## Matrix remodeling-associated protein 8 (Mxra8), Mus musculus

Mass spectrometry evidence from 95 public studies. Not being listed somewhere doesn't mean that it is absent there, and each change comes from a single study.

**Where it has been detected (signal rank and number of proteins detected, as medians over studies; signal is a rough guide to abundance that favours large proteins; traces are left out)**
podocytes — #730 of 7400 (1 study)
urine — #220 of 610 (5 studies, 130 to 420)
thoracic aorta — #1500 of 7900 (1 study)
blood plasma — #860 of 2400 (1 study)
gonadal adipose tissue — #1700 of 6400 (1 study)
lymph node fibroblastic reticular cells — #1100 of 2800 (1 study)
spinal cord stem cell cultures — #1900 of 7700 (1 study)
cerebrospinal fluid — #990 of 1900 (3 studies, 790 to 1300)
tenocytes — #1900 of 6200 (1 study)
fibroblasts — #2200 of 7900 (1 study)
MEF cells — #1800 of 5100 (1 study)
large intestine — #2200 of 7300 (1 study)
nucleus pulposus — #1800 of 4300 (1 study)
lung — #2200 of 6300 (13 studies, middle half 1800 to 2600)
pulmonary artery smooth muscle cells — #1300 of 2200 (1 study)
superior mesenteric artery — #1400 of 2400 (1 study)
aorta — #1900 of 4400 (3 studies, 1500 to 2200)
embryonic fibroblasts — #2600 of 6500 (16 studies, middle half 2200 to 2900)
epididymal white adipose tissue — #2900 of 6700 (2 studies, 2000 to 3800)
sciatic nerve — #3000 of 7000 (3 studies, 3000 to 3300)
subcutaneous white adipose tissue — #3000 of 7100 (2 studies, 1600 to 4500)
3T3-L1 adipocytes — #2100 of 3000 (1 study)
glomeruli — #3800 of 9700 (1 study)
NIH-3T3 cells — #2900 of 5700 (3 studies, 2800 to 3400)
colon — #3600 of 8200 (2 studies, 2600 to 4600)
primary myoblasts — #2600 of 4100 (1 study)
hepatoma cells — #3800 of 8600 (1 study)
dorsal root ganglion — #3900 of 8800 (2 studies, 3800 to 4000)
lung tumor — #3100 of 5500 (1 study)
LLC cells — #3200 of 5500 (1 study)
glomerulus — #3700 of 7200 (2 studies, 2600 to 4700)
skin fibroblasts — #3200 of 5400 (1 study)
ML-1 cells — #3600 of 7000 (1 study)
diaphragm — #3600 of 6100 (1 study)
stomach — #4100 of 7700 (3 studies, 1800 to 4600)
visceral adipose tissue — #4500 of 8700 (1 study)
brain — #4200 of 7400 (1 study)
muscle stem cells — #4100 of 6900 (1 study)
gonadal white adipocytes — #4300 of 7600 (1 study)
kidney — #4500 of 7900 (3 studies, 2500 to 5200)
liver sinusoidal endothelial cells — #4100 of 6500 (1 study)
E0771 cells — #4000 of 6000 (1 study)
ileum — #4100 of 6100 (1 study)
subcutaneous adipose tissue — #4900 of 8700 (1 study)
C2C12 cells — #4500 of 7200 (1 study)
hippocampus — #4600 of 6800 (1 study)
spleen — #5000 of 7800 (4 studies, 1900 to 5200)
lung fibroblasts — #4900 of 7100 (1 study)
liver — #5600 of 8700 (2 studies, 4900 to 6200)
kidney glomerulus — #5800 of 8800 (1 study)

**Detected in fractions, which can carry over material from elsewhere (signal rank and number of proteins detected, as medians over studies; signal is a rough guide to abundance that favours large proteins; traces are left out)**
9091 pancreatic cancer cells, culture medium — #130 of 2700 (1 study)
M1 myeloid leukemia cells, cell surface — #120 of 990 (1 study)
primary myoblasts, cytoplasm — #640 of 3800 (1 study)
lung, nuclear extract — #2000 of 7400 (1 study)

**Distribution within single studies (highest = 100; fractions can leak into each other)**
lung 100, subcutaneous white adipose tissue 59, gonadal adipose tissue 52, stomach 48, down to small intestine 3
sciatic nerve 100, dorsal root ganglion 65, paw skin 38

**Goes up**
mouse embryonic fibroblasts and early iPSC colonies during reprogramming with Yamanaka factors | CYLD-deficient vs wild-type, day 3 of reprogramming | 2.1x (n=3)
inguinal white adipose tissue of adult male C57BL/6J mice | high-fat diet-induced obesity vs chow-fed control | 2.4x (n=5)
kidney of mice with hepatocyte-specific Uox deletion and control mice | liver-specific Uox knockout vs control | 1.6x (n=6)
distant normal liver tissue of mice with hepatocellular carcinoma | HCC recurrence vs no recurrence | 3.1x (n=7)
quiescent primary lung fibroblasts from mice, grown to confluence in culture | 32 °C vs 37 °C, both in 350 mOsm/l medium | 1.5x (n=2)
NIH3T3 mouse fibroblast stable clones expressing human Erk1 | day 3 vs day 1 after plating, Erk1 R84S | 1.8x (n=3)
NIH3T3 mouse fibroblast stable clones expressing human Erk1 | day 3 vs day 1 after plating, Erk1 R84H | 2.7x (n=3)

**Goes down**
cultured dorsal root ganglion explants of adult wild-type mice | oxaliplatin (50 uM, 48 h) vs vehicle | 2.6x (n=4)
cultured dorsal root ganglion explants of adult wild-type mice | oxaliplatin (25 uM, 48 h) vs vehicle | 2.5x (n=4)
mouse embryonic fibroblasts and early iPSC colonies during reprogramming with Yamanaka factors | day 3 vs day 0 of reprogramming, wild-type | 4.8x (n=3)
mouse embryonic fibroblasts and early iPSC colonies during reprogramming with Yamanaka factors | day 3 vs day 0 of reprogramming, CYLD-deficient | 1.6x (n=3)
mouse embryonic fibroblasts with wild-type eIF2α (S/S) | 200 nM halofuginone (5 h) vs untreated, in eIF2α S/S cells | 1.6x (n=2)
epididymal visceral white adipose tissue of mice | 4 weeks high-fat diet then 4 weeks chow vs 8 weeks regular chow | 2.6x (n=5)
kidney of C57BL/6J mice | 4 weeks vs 1 week of age | 2.1x (n=10)
cell-surface proteins captured from mouse M1 myeloid leukemia cells | MARCH1 overexpression vs control vector | 1.7x (n=5)

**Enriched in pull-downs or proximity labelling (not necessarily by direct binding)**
anti-HA lysosome immunoprecipitates from mouse Neuro-2a neuroblastoma cells | TMEM192-3xHA anti-HA LysoIP vs untagged background, cells without human APOE | 12x (n=3)
anti-HA lysosome immunoprecipitates from mouse Neuro-2a neuroblastoma cells | TMEM192-3xHA anti-HA LysoIP vs untagged background, cells expressing human APOE3 | 1100x (n=3)

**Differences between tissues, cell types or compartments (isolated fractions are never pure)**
Mus musculus | dorsal spinal cord vs dorsal root ganglia | quantified only in DRG (n=6)
Mus musculus nuclear extract | lung vs liver, ZT7 | 22x higher (n=3)
Mus musculus nuclear extract | lung vs liver, ZT10 | 18x higher (n=3)

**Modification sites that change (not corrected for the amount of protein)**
S423 phosphorylation (Q9DBV4): quiescent primary lung fibroblasts from mice, grown to confluence in culture | 450 mOsm/l medium vs 350 mOsm/l control, both at 37 °C | 1.7x lower (n=2)